## Zymomonas mobilis ZMO0243 – Uncharacterized protein

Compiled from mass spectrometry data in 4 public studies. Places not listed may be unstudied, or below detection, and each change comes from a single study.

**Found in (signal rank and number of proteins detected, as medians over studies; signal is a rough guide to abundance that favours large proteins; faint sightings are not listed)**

  cultured cells — no. 940 of 1500 (3 studies, 880 to 950)

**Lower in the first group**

  cellobiose-adapted growth vs glucose growth — extracellular fraction (culture supernatant) of Zymomonas mobilis ZM4 expressing Caulobacter crescentus glycosyl hydrolase GH3 — 1.5-fold (n=3)
  ammonium-limited shift to N2 fixation (1 h) vs ammonium-replete control at 1 h — anaerobic minimal-medium cultures of Zymomonas mobilis ZM4 grown on glucose — 1.7-fold (n=2)
  ammonium-limited shift to N2 fixation (2 h) vs ammonium-replete control at 2 h — anaerobic minimal-medium cultures of Zymomonas mobilis ZM4 grown on glucose — 1.7-fold (n=2)
  0.15 M isobutanol vs untreated minimal medium — Zymomonas mobilis ZM4 cultures grown anaerobically — 1.5-fold (n=4)